## PACSIN2 (Protein kinase C and casein kinase substrate in neurons protein 2) in Gallus gallus

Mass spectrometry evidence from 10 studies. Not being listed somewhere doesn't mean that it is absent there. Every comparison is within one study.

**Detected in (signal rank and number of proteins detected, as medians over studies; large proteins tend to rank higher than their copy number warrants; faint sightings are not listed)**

* bursa of Fabricius (Gallus gallus with Reticuloendotheliosis virus) — no. 200 of 5600 (1 study)
* embryonic fibroblasts — no. 430 of 2300 (1 study)
* liver — no. 1000 of 5300 (1 study)
* upper beak epithelium — no. 630 of 1500 (1 study)
* chondrogenic micromass culture — no. 1600 of 5900 (1 study)
* egg tooth — no. 820 of 1400 (1 study)
* DT40 cells — no. 1800 of 5100 (2 studies, 830 to 2700)
* DF-1 cells — no. 1500 of 2800 (1 study)
* brain — no. 2300 of 6300 (1 study)
* DF-1 cells (Gallus gallus with Infectious bursal disease virus) — no. 1600 of 2900 (1 study)
* midbrain — no. 3600 of 5800 (1 study)

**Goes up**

* chondrogenic micromass cultures from chicken embryonic limb bud chondroprogenitor cells; day 15 vs day 1 of chondrogenic culture: 2.2x (n=3)